# PS 18:1_20:1

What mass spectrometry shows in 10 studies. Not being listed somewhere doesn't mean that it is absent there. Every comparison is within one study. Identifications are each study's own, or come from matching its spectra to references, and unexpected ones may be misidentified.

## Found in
- PANC-1 cells (Homo sapiens)  2 studies
- MIA PaCa-2 cells (Homo sapiens)  2 studies
- brain (Mus musculus)  2 studies
- basal ganglia (Mus musculus)  2 studies
- cerebellum (Mus musculus)  2 studies
- cerebral cortex (Mus musculus)  2 studies
- hippocampus (Mus musculus)  2 studies
- hypothalamus (Mus musculus)  2 studies
- medulla (Mus musculus)  2 studies
- midbrain (Mus musculus)  2 studies
- pons (Mus musculus)  2 studies
- thalamus (Mus musculus)  2 studies
- tongue (Homo sapiens)  1 study
- aortic valve (Homo sapiens)  1 study
- subcutaneous adipocytes (Homo sapiens)  1 study
- eye (Mus musculus)  1 study
- olfactory bulb (Mus musculus)  1 study
- liver (Mus musculus)  1 study

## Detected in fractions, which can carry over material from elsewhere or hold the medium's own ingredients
- SK-MEL-28 cells, extracellular vesicles (Homo sapiens)  1 study

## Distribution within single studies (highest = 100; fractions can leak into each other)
- Mus musculus: medulla 100, pons 87, cerebellum 77, midbrain 63, down to hippocampus 39

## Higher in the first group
- 16 weeks vs 3 weeks old [cerebellum of male and female C57BL/6NCrl mice]: 1.9-fold (n=16)

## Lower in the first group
- calcific vs mildly diseased section [tricuspid aortic valve tissue from female patients with fibro-calcific aortic valve disease]: 2.5-fold (n=6)
- calcific vs mildly diseased section [tricuspid aortic valve tissue from male patients with fibro-calcific aortic valve disease]: 2.6-fold (n=8)
- calcific vs mildly diseased section [bicuspid aortic valve tissue from female patients with fibro-calcific aortic valve disease]: 2.9-fold (n=4)
- calcific vs mildly diseased section [bicuspid aortic valve tissue from male patients with fibro-calcific aortic valve disease]: 3.6-fold (n=4)
- Fads2 knockout vs wild type [eye of 8-10 week old male C57BL/6J mice]: 2.5-fold (n=3)

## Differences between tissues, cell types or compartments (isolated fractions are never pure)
- cerebellum vs cerebral cortex, both 16 weeks old [Mus musculus]: 4.5-fold higher (n=16)
- cerebellum vs cerebral cortex [brain regions of 92-week-old wild-type C57BL/6N mice]: 1.5-fold higher (n=16)